PF3D7_1109400 (Essential nuclear protein 1, putative) in Plasmodium falciparum

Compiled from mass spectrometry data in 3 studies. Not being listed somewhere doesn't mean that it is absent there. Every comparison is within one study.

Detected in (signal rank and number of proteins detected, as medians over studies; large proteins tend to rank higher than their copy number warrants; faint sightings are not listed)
• cultured cells — rank 1300 of 3500 (1 study)
• gametocytes — rank 2200 of 4300 (1 study)
• asexual blood stage (Plasmodium falciparum with Homo sapiens) — rank 3000 of 5900 (1 study)

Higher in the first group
• Plasmodium falciparum IGP2 gametocytes in cultured human red blood cells; DPL deletion vs wild type, day 9: 1.5x (n=4)

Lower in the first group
• Plasmodium falciparum parasites in cultured human red blood cells, whole cell lysate; GID1 knockout vs wild type: 1.6x (n=5)